**Bordetella pertussis BP3503 – LysR-family transcriptional regulator [Q7VTM1]**

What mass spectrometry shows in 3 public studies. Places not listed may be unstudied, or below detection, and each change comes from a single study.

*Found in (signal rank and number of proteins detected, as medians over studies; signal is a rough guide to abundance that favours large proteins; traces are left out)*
cultured cells — no. 1100 of 1900 (2 studies, 940 to 1200)

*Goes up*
Bordetella pertussis Tohama I cultured in Steiner-Scholte medium | hfq deletion vs wild type, both in iron-replete medium | 3.2× (n=4)
Bordetella pertussis Tohama I cultured in Steiner-Scholte medium | hfq deletion vs wild type, both in iron-depleted medium | 1.9× (n=4)